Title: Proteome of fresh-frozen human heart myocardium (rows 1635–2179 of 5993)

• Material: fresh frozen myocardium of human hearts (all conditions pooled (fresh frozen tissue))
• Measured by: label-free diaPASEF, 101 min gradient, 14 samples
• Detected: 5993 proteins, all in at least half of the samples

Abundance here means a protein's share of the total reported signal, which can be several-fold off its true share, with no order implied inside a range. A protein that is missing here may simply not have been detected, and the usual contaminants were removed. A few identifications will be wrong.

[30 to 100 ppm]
• ABCE1 ATP-binding cassette sub-family E member 1
• ABCF1 ATP-binding cassette sub-family F member 1
• ABI3BP Target of Nesh-SH3
• ABRACL Costars family protein ABRACL
• ABRAXAS2 BRISC complex subunit Abraxas 2
• ACOT11 Acyl-coenzyme A thioesterase 11
• ACSF2 Medium-chain acyl-CoA ligase ACSF2, mitochondrial
• ACSS3 Acyl-CoA synthetase short-chain family member 3, mitochondrial
• ACY1 Aminoacylase-1
• ACYP1 Acylphosphatase-1
• ADAR Double-stranded RNA-specific adenosine deaminase
• ADD3 Gamma-adducin
• ADI1 Acireductone dioxygenase
• ADPRS ADP-ribosylhydrolase ARH3
• ADRM1 Proteasomal ubiquitin receptor ADRM1
• AIMP1 Aminoacyl tRNA synthase complex-interacting multifunctional protein 1
• AIMP2 Aminoacyl tRNA synthase complex-interacting multifunctional protein 2
• AIP AH receptor-interacting protein
• AKAP12 A-kinase anchor protein 12
• AKR1C2 Aldo-keto reductase family 1 member C2
• AKR1D1 Aldo-keto reductase family 1 member D1
• ALDH1B1 Aldehyde dehydrogenase X, mitochondrial
• ALDH1L1 Cytosolic 10-formyltetrahydrofolate dehydrogenase
• ALYREF THO complex subunit 4
• ANK3 Ankyrin-3
• ANKS1A Ankyrin repeat and SAM domain-containing protein 1A
• AP2M1 AP-2 complex subunit mu
• AP2S1 AP-2 complex subunit sigma
• APPL1 DCC-interacting protein 13-alpha
• ARCN1 Coatomer subunit delta
• ARF5 ADP-ribosylation factor 5
• ARF6 ADP-ribosylation factor 6
• ARL1 ADP-ribosylation factor-like protein 1
• ARL2 ADP-ribosylation factor-like protein 2
• ARMT1 Damage-control phosphatase ARMT1
• ARPC5 Actin-related protein 2/3 complex subunit 5
• ATP1B3 Sodium/potassium-transporting ATPase subunit beta-3
• ATP6V1A V-type proton ATPase catalytic subunit A
• ATP6V1B2 V-type proton ATPase subunit B, brain isoform
• ATP6V1G1 V-type proton ATPase subunit G 1
• ATP6V1H V-type proton ATPase subunit H
• BAG2 BAG family molecular chaperone regulator 2
• BCO2 Carotenoid-cleaving dioxygenase, mitochondrial
• BHMT Betaine--homocysteine S-methyltransferase 1
• BLMH Bleomycin hydrolase
• BST1 ADP-ribosyl cyclase/cyclic ADP-ribose hydrolase 2
• C1R Complement C1r subcomponent
• C8B Complement component C8 beta chain
• CAB39 Calcium-binding protein 39
• CAND2 Cullin-associated NEDD8-dissociated protein 2
• CAPRIN1 Caprin-1
• CAVIN3 Caveolae-associated protein 3
• CBX3 Chromobox protein homolog 3
• CCDC127 Coiled-coil domain-containing protein 127
• CCS Copper chaperone for superoxide dismutase
• CD14 Monocyte differentiation antigen CD14
• CD163 Scavenger receptor cysteine-rich type 1 protein M130
• CD81 CD81 antigen
• CDC42BPB Serine/threonine-protein kinase MRCK beta
• CDIPT CDP-diacylglycerol--inositol 3-phosphatidyltransferase
• CFHR5 Complement factor H-related protein 5
• CHCHD7 Coiled-coil-helix-coiled-coil-helix domain-containing protein 7
• CHMP4B Charged multivesicular body protein 4b
• CISD2 CDGSH iron-sulfur domain-containing protein 2
• CKAP5 Cytoskeleton-associated protein 5
• CLEC3B Tetranectin
• CLIC2 Chloride intracellular channel protein 2
• CLPB Mitochondrial disaggregase
• CLYBL Citramalyl-CoA lyase, mitochondrial
• CMA1 Chymase
• CMAS N-acylneuraminate cytidylyltransferase
• CNN1 Calponin-1
• COA3 Cytochrome c oxidase assembly factor 3 homolog, mitochondrial
• COASY Bifunctional coenzyme A synthase
• COL14A1 Collagen alpha-1(XIV) chain
• COL5A3 Collagen alpha-3(V) chain
• COL6A6 Collagen alpha-6(VI) chain
• COMTD1 Catechol O-methyltransferase domain-containing protein 1
• COPA Coatomer subunit alpha
• COPB1 Coatomer subunit beta
• COPE Coatomer subunit epsilon
• COPG1 Coatomer subunit gamma-1
• COPS2 COP9 signalosome complex subunit 2
• COPS7A COP9 signalosome complex subunit 7a
• COPS8 COP9 signalosome complex subunit 8
• COPZ1 Coatomer subunit zeta-1
• COTL1 Coactosin-like protein
• CPNE1 Copine-1
• CPQ Carboxypeptidase Q
• CPT1A Carnitine O-palmitoyltransferase 1, liver isoform
• CRELD1 Protein disulfide isomerase CRELD1
• CRYL1 Lambda-crystallin homolog
• CSDE1 Cold shock domain-containing protein E1
• CSNK1A1 Casein kinase I isoform alpha
• CSNK2A1 Casein kinase II subunit alpha
• CSNK2B Casein kinase II subunit beta
• CST3 Cystatin-C
• CTSA Lysosomal protective protein
• CUL4A Cullin-4A
• CUL5 Cullin-5
• CUTA Protein CutA
• CYGB Cytoglobin
• D2HGDH D-2-hydroxyglutarate dehydrogenase, mitochondrial
• DBNL Drebrin-like protein
• DDAH1 N(G),N(G)-dimethylarginine dimethylaminohydrolase 1
• DDRGK1 DDRGK domain-containing protein 1
• DDX19B ATP-dependent RNA helicase DDX19B
• DHRS7 Dehydrogenase/reductase SDR family member 7
• DHTKD1 2-oxoadipate dehydrogenase complex component E1
• DIP2C Disco-interacting protein 2 homolog C
• DNAJB11 DnaJ homolog subfamily B member 11
• DNM3 Dynamin-3
• DNPH1 5-hydroxymethyl-dUMP N-hydrolase
• DPP3 Dipeptidyl peptidase 3
• DPP7 Dipeptidyl peptidase 2
• DRG2 Developmentally-regulated GTP-binding protein 2
• DSC2 Desmocollin-2
• DTD1 D-aminoacyl-tRNA deacylase 1
• DUT Deoxyuridine 5'-triphosphate nucleotidohydrolase, mitochondrial
• DYNC1LI1 Cytoplasmic dynein 1 light intermediate chain 1
• DYNC1LI2 Cytoplasmic dynein 1 light intermediate chain 2
• EARS2 Nondiscriminating glutamyl-tRNA synthetase EARS2, mitochondrial
• ECHDC1 Ethylmalonyl-CoA decarboxylase
• EEA1 Early endosome antigen 1
• EEF1E1 Eukaryotic translation elongation factor 1 epsilon-1
• EFEMP1 EGF-containing fibulin-like extracellular matrix protein 1
• EFHD2 EF-hand domain-containing protein D2
• EFTUD2 116 kDa U5 small nuclear ribonucleoprotein component
• EHD3 EH domain-containing protein 3
• EIF2S2 Eukaryotic translation initiation factor 2 subunit 2
• EIF3A Eukaryotic translation initiation factor 3 subunit A
• EIF3B Eukaryotic translation initiation factor 3 subunit B
• EIF3C Eukaryotic translation initiation factor 3 subunit C
• EIF3E Eukaryotic translation initiation factor 3 subunit E
• EIF3F Eukaryotic translation initiation factor 3 subunit F
• EIF3H Eukaryotic translation initiation factor 3 subunit H
• EIF3I Eukaryotic translation initiation factor 3 subunit I
• EIF3J Eukaryotic translation initiation factor 3 subunit J
• EIF3L Eukaryotic translation initiation factor 3 subunit L
• EIF3M Eukaryotic translation initiation factor 3 subunit M
• EIF4G2 Eukaryotic translation initiation factor 4 gamma 2
• EIF5B Eukaryotic translation initiation factor 5B
• ELAVL1 ELAV-like protein 1
• EMC1 ER membrane protein complex subunit 1
• EMC3 ER membrane protein complex subunit 3
• ENDOD1 Endonuclease domain-containing 1 protein
• EPB42 Protein 4.2
• EPHX2 Bifunctional epoxide hydrolase 2
• ERAP1 Endoplasmic reticulum aminopeptidase 1
• ESYT2 Extended synaptotagmin-2
• ETF1 Eukaryotic peptide chain release factor subunit 1
• ETFRF1 Electron transfer flavoprotein regulatory factor 1
• ETHE1 Persulfide dioxygenase ETHE1, mitochondrial
• EXOC1 Exocyst complex component 1
• EXOG Nuclease EXOG, mitochondrial
• F2 Prothrombin
• FAM210B Protein FAM210B, mitochondrial
• FARSA Phenylalanine--tRNA ligase alpha subunit
• FBP1 Fructose-1,6-bisphosphatase 1
• FDPS Farnesyl pyrophosphate synthase
• FDX1 Adrenodoxin, mitochondrial
• FHOD3 FH1/FH2 domain-containing protein 3
• FILIP1 Filamin-A-interacting protein 1
• FITM1 Fat storage-inducing transmembrane protein 1
• FKBP4 Peptidyl-prolyl cis-trans isomerase FKBP4
• FKBP8 Peptidyl-prolyl cis-trans isomerase FKBP8
• FKBP9 Peptidyl-prolyl cis-trans isomerase FKBP9
• FLII Protein flightless-1 homolog
• FLNB Filamin-B
• FN3KRP Ketosamine-3-kinase
• FNTA Protein farnesyltransferase/geranylgeranyltransferase type-1 subunit alpha
• FSCN1 Fascin
• FUBP1 Far upstream element-binding protein 1
• FUCA1 Tissue alpha-L-fucosidase
• FXR2 RNA-binding protein FXR2
• G3BP1 Ras GTPase-activating protein-binding protein 1
• G3BP2 Ras GTPase-activating protein-binding protein 2
• GAPVD1 GTPase-activating protein and VPS9 domain-containing protein 1
• GCLC Glutamate--cysteine ligase catalytic subunit
• GCLM Glutamate--cysteine ligase regulatory subunit
• GFUS GDP-L-fucose synthase
• GGCT Gamma-glutamylcyclotransferase
• GLIPR2 Golgi-associated plant pathogenesis-related protein 1
• GLRX3 Glutaredoxin-3
• GMPPB Mannose-1-phosphate guanylyltransferase catalytic subunit beta
• GMPR GMP reductase 1
• GNA13 Guanine nucleotide-binding protein subunit alpha-13
• GNAO1 Guanine nucleotide-binding protein G(o) subunit alpha
• GNPAT Dihydroxyacetone phosphate acyltransferase
• GPAT3 Glycerol-3-phosphate acyltransferase 3
• GPD1 Glycerol-3-phosphate dehydrogenase [NAD(+)], cytoplasmic
• GPS1 COP9 signalosome complex subunit 1
• GRB2 Growth factor receptor-bound protein 2
• GRSF1 G-rich sequence factor 1
• GSTA2 Glutathione S-transferase A2
• H6PD GDH/6PGL endoplasmic bifunctional protein
• HACD1 Very-long-chain (3R)-3-hydroxyacyl-CoA dehydratase 1
• HCCS Holocytochrome c-type synthase
• HDAC2 Histone deacetylase 2
• HDDC2 5'-deoxynucleotidase HDDC2
• HDGFL2 Hepatoma-derived growth factor-related protein 2
• HDGFL3 Hepatoma-derived growth factor-related protein 3
• HERC4 Probable E3 ubiquitin-protein ligase HERC4
• HEXA Beta-hexosaminidase subunit alpha
• HIKESHI Protein Hikeshi
• HK2 Hexokinase-2
• HLA-C HLA class I histocompatibility antigen, C alpha chain
• HLA-DRB1 HLA class II histocompatibility antigen, DRB1 beta chain
• HNRNPUL2 Heterogeneous nuclear ribonucleoprotein U-like protein 2
• HPCAL1 Hippocalcin-like protein 1
• HSDL1 Inactive hydroxysteroid dehydrogenase-like protein 1
• HSPA12A Heat shock 70 kDa protein 12A
• HSPA12B Heat shock 70 kDa protein 12B
• HSPBP1 Hsp70-binding protein 1
• HTRA2 Serine protease HTRA2, mitochondrial
• IARS1 Isoleucine--tRNA ligase, cytoplasmic
• IDE Insulin-degrading enzyme
• IGHV3-72 Immunoglobulin heavy variable 3-72
• IGKV1-17 Immunoglobulin kappa variable 1-17
• IGKV1-27 Immunoglobulin kappa variable 1-27
• IGKV1-5 Immunoglobulin kappa variable 1-5
• IGKV3D-15 Immunoglobulin kappa variable 3D-15
• IGKV3D-20 Immunoglobulin kappa variable 3D-20
• IGLV3-1 Immunoglobulin lambda variable 3-1
• ILF3 Interleukin enhancer-binding factor 3
• INPP4B Inositol polyphosphate 4-phosphatase type II
• IPO7 Importin-7
• ISYNA1 Inositol-3-phosphate synthase 1
• ITGA1 Integrin alpha-1
• ITGA3 Integrin alpha-3
• ITGAV Integrin alpha-V
• ITGB1BP2 Integrin beta-1-binding protein 2
• JCHAIN Immunoglobulin J chain
• KANK2 KN motif and ankyrin repeat domain-containing protein 2
• KHSRP Far upstream element-binding protein 2
• KLC1 Kinesin light chain 1
• KPNA1 Importin subunit alpha-5
• KPNA6 Importin subunit alpha-7
• KTN1 Kinectin
• KYAT1 Kynurenine--oxoglutarate transaminase 1
• LACTB2 Endoribonuclease LACTB2
• LAMTOR1 Ragulator complex protein LAMTOR1
• LAMTOR3 Ragulator complex protein LAMTOR3
• LAMTOR5 Ragulator complex protein LAMTOR5
• LARP7 La-related protein 7
• LARS1 Leucine--tRNA ligase, cytoplasmic
• LCLAT1 Lysocardiolipin acyltransferase 1
• LCMT1 Leucine carboxyl methyltransferase 1
• LHPP Phospholysine phosphohistidine inorganic pyrophosphate phosphatase
• LPL Lipoprotein lipase
• LRP1 Prolow-density lipoprotein receptor-related protein 1
• LRPAP1 Alpha-2-macroglobulin receptor-associated protein
• LRRC40 Leucine-rich repeat-containing protein 40
• LRRC59 Leucine-rich repeat-containing protein 59
• LRRFIP2 Leucine-rich repeat flightless-interacting protein 2
• LSM2 U6 snRNA-associated Sm-like protein LSm2
• LSM4 U6 snRNA-associated Sm-like protein LSm4
• LSS Lanosterol synthase
• LTBP2 Latent-transforming growth factor beta-binding protein 2
• LXN Latexin
• M6PR Cation-dependent mannose-6-phosphate receptor
• MAN2C1 Alpha-mannosidase 2C1
• MAP1B Microtubule-associated protein 1B
• MAP2K1 Dual specificity mitogen-activated protein kinase kinase 1
• MAP2K2 Dual specificity mitogen-activated protein kinase kinase 2
• MAPK14 Mitogen-activated protein kinase 14
• MARS1 Methionine--tRNA ligase, cytoplasmic
• MCAM Cell surface glycoprotein MUC18
• MCTS1 Malignant T-cell-amplified sequence 1
• MECP2 Methyl-CpG-binding protein 2
• MEMO1 Protein MEMO1
• MFAP2 Microfibrillar-associated protein 2
• MIEN1 Migration and invasion enhancer 1
• MIX23 Protein MIX23
• MRAS Ras-related protein M-Ras
• MRC1 Macrophage mannose receptor 1
• MRPL12 Large ribosomal subunit protein bL12m
• MRPL19 Large ribosomal subunit protein bL19m
• MRPL22 Large ribosomal subunit protein uL22m
• MRPL23 Large ribosomal subunit protein uL23m
• MRPL3 Large ribosomal subunit protein uL3m
• MRPL37 Large ribosomal subunit protein mL37
• MRPL39 Large ribosomal subunit protein mL39
• MRPL4 Large ribosomal subunit protein uL4m
• MRPL44 Large ribosomal subunit protein mL44
• MRPL47 Large ribosomal subunit protein uL29m
• MRPL54 Large ribosomal subunit protein mL54
• MRPL58 Large ribosomal subunit protein mL62
• MRPS10 Small ribosomal subunit protein uS10m
• MRPS11 Small ribosomal subunit protein uS11m
• MRPS14 Small ribosomal subunit protein uS14m
• MRPS15 Small ribosomal subunit protein uS15m
• MRPS17 Small ribosomal subunit protein uS17m
• MRPS2 Small ribosomal subunit protein uS2m
• MRPS21 Small ribosomal subunit protein bS21m
• MRPS25 Small ribosomal subunit protein mS25
• MRPS30 Large ribosomal subunit protein mL65
• MRPS31 Small ribosomal subunit protein mS31
• MRPS5 Small ribosomal subunit protein uS5m
• MRPS9 Small ribosomal subunit protein uS9m
• MRRF Ribosome-recycling factor, mitochondrial
• MSI2 RNA-binding protein Musashi homolog 2
• MTAP S-methyl-5'-thioadenosine phosphorylase
• MTFP1 Mitochondrial fission process protein 1
• MTIF2 Translation initiation factor IF-2, mitochondrial
• MTRES1 Mitochondrial transcription rescue factor 1
• MTX1 Metaxin-1
• MYDGF Myeloid-derived growth factor
• NADK2 NAD kinase 2, mitochondrial
• NAE1 NEDD8-activating enzyme E1 regulatory subunit
• NANS N-acetylneuraminate-9-phosphate synthase
• NARS2 Asparaginyl-tRNA synthetase
• NCLN BOS complex subunit NCLN
• NDUFAF1 Complex I intermediate-associated protein 30, mitochondrial
• NDUFAF2 NADH dehydrogenase [ubiquinone] 1 alpha subcomplex assembly factor 2
• NDUFAF5 Arginine-hydroxylase NDUFAF5, mitochondrial
• NDUFAF6 NADH dehydrogenase (ubiquinone) complex I, assembly factor 6
• NDUFAF7 Protein arginine methyltransferase NDUFAF7, mitochondrial
• NIBAN2 Protein Niban 2
• NIF3L1 NIF3-like protein 1
• NOSTRIN Nostrin
• NPEPL1 Probable aminopeptidase NPEPL1
• NRP1 Neuropilin-1
• NSF Vesicle-fusing ATPase
• NT5C3A Cytosolic 5'-nucleotidase 3A
• NT5E 5'-nucleotidase
• NUBP2 Cytosolic Fe-S cluster assembly factor NUBP2
• NUCB1 Nucleobindin-1
• NUCB2 Nucleobindin-2
• NUDC Nuclear migration protein nudC
• NUDT16 U8 snoRNA-decapping enzyme
• NUDT21 Cleavage and polyadenylation specificity factor subunit 5
• NUDT4B Diphosphoinositol polyphosphate phosphohydrolase NUDT4B
• NUMA1 Nuclear mitotic apparatus protein 1
• OGA Protein O-GlcNAcase
• OPA3 Optic atrophy 3 protein
• OSBPL8 Oxysterol-binding protein-related protein 8
• OXSM 3-oxoacyl-[acyl-carrier-protein] synthase, mitochondrial
• PABPN1 Polyadenylate-binding protein 2
• PAIP1 Polyadenylate-binding protein-interacting protein 1
• PALM Paralemmin-1
• PAM16 Mitochondrial import inner membrane translocase subunit TIM16
• PDAP1 28 kDa heat- and acid-stable phosphoprotein
• PDCD5 Programmed cell death protein 5
• PDE12 2',5'-phosphodiesterase 12
• PDK3 [Pyruvate dehydrogenase (acetyl-transferring)] kinase isozyme 3, mitochondrial
• PECAM1 Platelet endothelial cell adhesion molecule
• PEF1 Peflin
• PEX19 Peroxisomal biogenesis factor 19
• PFN2 Profilin-2
• PGRMC1 Membrane-associated progesterone receptor component 1
• PHKB Phosphorylase b kinase regulatory subunit beta
• PI4KA Phosphatidylinositol 4-kinase alpha
• PICALM Phosphatidylinositol-binding clathrin assembly protein
• PITHD1 PITH domain-containing protein 1
• PITPNB Phosphatidylinositol transfer protein beta isoform
• PLAA Phospholipase A-2-activating protein
• PLBD1 Phospholipase B-like 1
• PLCXD3 PI-PLC X domain-containing protein 3
• PLD3 5'-3' exonuclease PLD3
• PLG Plasminogen
• PLTP Phospholipid transfer protein
• PMVK Phosphomevalonate kinase
• PODXL Podocalyxin
• POFUT1 GDP-fucose protein O-fucosyltransferase 1
• POLDIP2 Polymerase delta-interacting protein 2
• PON1 Serum paraoxonase/arylesterase 1
• PPIH Peptidyl-prolyl cis-trans isomerase H
• PPIL3 Peptidyl-prolyl cis-trans isomerase-like 3
• PPM1A Protein phosphatase 1A
• PPM1F Protein phosphatase 1F
• PPM1K Protein phosphatase Mn(2+)-dependent 1K
• PPME1 Protein phosphatase methylesterase 1
• PPP1CA Serine/threonine-protein phosphatase PP1-alpha catalytic subunit
• PPP2R5A Serine/threonine-protein phosphatase 2A 56 kDa regulatory subunit alpha isoform
• PPP3CA Protein phosphatase 3 catalytic subunit alpha
• PPP3R1 Calcineurin subunit B type 1
• PPP6R3 Serine/threonine-protein phosphatase 6 regulatory subunit 3
• PRKAB2 5'-AMP-activated protein kinase subunit beta-2
• PRKAG2 5'-AMP-activated protein kinase subunit gamma-2
• PRKAR2B cAMP-dependent protein kinase type II-beta regulatory subunit
• PRKDC DNA-dependent protein kinase catalytic subunit
• PRKG1 cGMP-dependent protein kinase 1
• PROS1 Vitamin K-dependent protein S
• PRPF19 Pre-mRNA-processing factor 19
• PRPSAP2 Phosphoribosyl pyrophosphate synthase-associated protein 2
• PRUNE1 Exopolyphosphatase PRUNE1
• PSMD14 26S proteasome non-ATPase regulatory subunit 14
• PTCD3 Small ribosomal subunit protein mS39
• PTER N-acetyltaurine hydrolase
• PTGFRN Prostaglandin F2 receptor negative regulator
• PTGIS Prostacyclin synthase
• PTPN11 Tyrosine-protein phosphatase non-receptor type 11
• PUDP Pseudouridine-5'-phosphatase
• QKI KH domain-containing RNA-binding protein QKI
• QPRT Nicotinate-nucleotide pyrophosphorylase [carboxylating]
• QSOX1 Sulfhydryl oxidase 1
• RAB12 Ras-related protein Rab-12
• RALB Ras-related protein Ral-B
• RALY RNA-binding protein Raly
• RANBP1 Ran-specific GTPase-activating protein
• RBM24 RNA-binding protein 24
• RBM8A RNA-binding protein 8A
• RDH14 Retinol dehydrogenase 14
• RER1 Protein RER1
• RHAG Ammonium transporter Rh type A
• RHOC Rho-related GTP-binding protein RhoC
• RHOT1 Mitochondrial Rho GTPase 1
• RNPEP Aminopeptidase B
• ROCK2 Rho-associated protein kinase 2
• RPIA Ribose-5-phosphate isomerase
• RPL36A Large ribosomal subunit protein eL42
• RRAD GTP-binding protein RAD
• RRAGA Ras-related GTP-binding protein A
• RRBP1 Ribosome-binding protein 1
• RTCA RNA 3'-terminal phosphate cyclase
• RUVBL1 RuvB-like 1
• S100B Protein S100-B
• SAA4 Serum amyloid A-4 protein
• SAMHD1 Deoxynucleoside triphosphate triphosphohydrolase SAMHD1
• SARS2 Serine--tRNA ligase, mitochondrial
• SCFD1 Sec1 family domain-containing protein 1
• SCRN2 Secernin-2
• SCRN3 Secernin-3
• SDCBP Syntenin-1
• SEC11A Signal peptidase complex catalytic subunit SEC11A
• SEC13 Protein SEC13 homolog
• SEC23IP SEC23-interacting protein
• SEC61B Protein transport protein Sec61 subunit beta
• SEPTIN10 Septin-10
• SEPTIN8 Septin-8
• SERBP1 SERPINE1 mRNA-binding protein 1
• SERPINB9 Serpin B9
• SERPIND1 Heparin cofactor 2
• SETD7 Histone-lysine N-methyltransferase SETD7
• SF3B3 Splicing factor 3B subunit 3
• SFXN3 Sideroflexin-3
• SH3GLB1 Endophilin-B1
• SIPA1 Signal-induced proliferation-associated protein 1
• SKIC3 Superkiller complex protein 3
• SLC25A1 Tricarboxylate transport protein, mitochondrial
• SLC35A4 SLC35A4 upstream open reading frame protein
• SLC4A3 Anion exchange protein 3
• SLK STE20-like serine/threonine-protein kinase
• SMC1A Structural maintenance of chromosomes protein 1A
• SMC3 Structural maintenance of chromosomes protein 3
• SMYD2 N-lysine methyltransferase SMYD2
• SNRPB/SNRPN Small nuclear ribonucleoprotein-associated proteins B and B'
• SNRPD2 Small nuclear ribonucleoprotein Sm D2
• SNTB2 Beta-2-syntrophin
• SNX18 Sorting nexin-18
• SPATA20 Spermatogenesis-associated protein 20
• SPCS2 Signal peptidase complex subunit 2
• SPEG Striated muscle preferentially expressed protein kinase
• SPTA1 Spectrin alpha chain, erythrocytic 1
• SRP72 Signal recognition particle subunit SRP72
• SRP9 Signal recognition particle 9 kDa protein
• SRSF2 Serine/arginine-rich splicing factor 2
• SRSF4 Serine/arginine-rich splicing factor 4
• SRSF7 Serine/arginine-rich splicing factor 7
• SSPN Sarcospan
• SSR1 Translocon-associated protein subunit alpha
• STAU1 Double-stranded RNA-binding protein Staufen homolog 1
• STING1 Stimulator of interferon genes protein
• STK24 Serine/threonine-protein kinase 24
• STRAP Serine-threonine kinase receptor-associated protein
• STT3A Dolichyl-diphosphooligosaccharide--protein glycosyltransferase subunit STT3A
• STT3B Dolichyl-diphosphooligosaccharide--protein glycosyltransferase subunit STT3B
• STX7 Syntaxin-7
• STXBP1 Syntaxin-binding protein 1
• SUGT1 Protein SGT1 homolog
• SULT1A1 Sulfotransferase 1A1
• SUN2 SUN domain-containing protein 2
• SUPV3L1 ATP-dependent RNA helicase SUPV3L1, mitochondrial
• SURF1 Surfeit locus protein 1
• SURF4 Surfeit locus protein 4
• SVIL Supervillin
• SYNJ2BP Synaptojanin-2-binding protein
• TARDBP TAR DNA-binding protein 43
• TBCA Tubulin-specific chaperone A
• TBCB Tubulin-folding cofactor B
• TBRG4 FAST kinase domain-containing protein 4
• TECR Very-long-chain enoyl-CoA reductase
• TECRL Trans-2,3-enoyl-CoA reductase-like
• THAP4 Peroxynitrite isomerase THAP4
• TIMM23 Mitochondrial import inner membrane translocase subunit Tim23
• TIMMDC1 Complex I assembly factor TIMMDC1, mitochondrial
• TJP1 Tight junction protein 1
• TK2 Thymidine kinase 2, mitochondrial
• TM7SF2 Delta(14)-sterol reductase TM7SF2
• TMEM205 Transmembrane protein 205
• TMEM38B Trimeric intracellular cation channel type B
• TMEM70 Transmembrane protein 70, mitochondrial
• TMPO Lamina-associated polypeptide 2, isoforms beta/gamma
• TMX2 Thioredoxin-related transmembrane protein 2
• TNNI3K Serine/threonine-protein kinase TNNI3K
• TOM1 Target of Myb1 membrane trafficking protein
• TOM1L2 TOM1-like protein 2
• TOMM22 Mitochondrial import receptor subunit TOM22 homolog
• TPPP Tubulin polymerization-promoting protein
• TPPP3 Tubulin polymerization-promoting protein family member 3
• TRA2B Transformer-2 protein homolog beta
• TRIM28 Transcription intermediary factor 1-beta
• TRIM54 Tripartite motif-containing protein 54
• TRIM55 Tripartite motif-containing protein 55
• TTC38 Tetratricopeptide repeat protein 38
• TXLNB Beta-taxilin
• TYMP Thymidine phosphorylase
• U2AF1 Splicing factor U2AF 35 kDa subunit
• UACA Uveal autoantigen with coiled-coil domains and ankyrin repeats
• UBA2 SUMO-activating enzyme subunit 2
• UBAP2L Ubiquitin-associated protein 2-like
• UBE2D1 Ubiquitin-conjugating enzyme E2 D1
• UBE2G1 Ubiquitin-conjugating enzyme E2 G1
• UBE2H Ubiquitin-conjugating enzyme E2 H
• UBE2K Ubiquitin-conjugating enzyme E2 K
• UBE2M NEDD8-conjugating enzyme Ubc12
• UBE3A Ubiquitin-protein ligase E3A
• UBLCP1 Ubiquitin-like domain-containing CTD phosphatase 1
• UBQLN1 Ubiquilin-1
• UBQLN2 Ubiquilin-2
• UBR4 E3 ubiquitin-protein ligase UBR4
• UCHL1 Ubiquitin carboxyl-terminal hydrolase isozyme L1
• UCHL5 Ubiquitin carboxyl-terminal hydrolase isozyme L5
• UFD1 Ubiquitin recognition factor in ER-associated degradation protein 1
• UFL1 E3 UFM1-protein ligase 1
• UFM1 Ubiquitin-fold modifier 1
• UGDH UDP-glucose 6-dehydrogenase
• UGGT1 UDP-glucose:glycoprotein glucosyltransferase 1
• UNG Uracil-DNA glycosylase
• UROD Uroporphyrinogen decarboxylase
• USP9X Ubiquitin carboxyl-terminal hydrolase 9X
• VCPIP1 Deubiquitinating protein VCPIP1
• VKORC1L1 Vitamin K epoxide reductase complex subunit 1-like protein 1
• VPS25 Vacuolar protein-sorting-associated protein 25
• VSNL1 Visinin-like protein 1
• VTA1 Vacuolar protein sorting-associated protein VTA1 homolog
• VWA1 von Willebrand factor A domain-containing protein 1
• VWF von Willebrand factor
• WASHC2A WASH complex subunit 2A
• WDR77 Methylosome protein WDR77
• WFS1 Wolframin
• XIRP2 Xin actin-binding repeat-containing protein 2
• YARS1 Tyrosine--tRNA ligase, cytoplasmic
• ZW10 Centromere/kinetochore protein zw10 homolog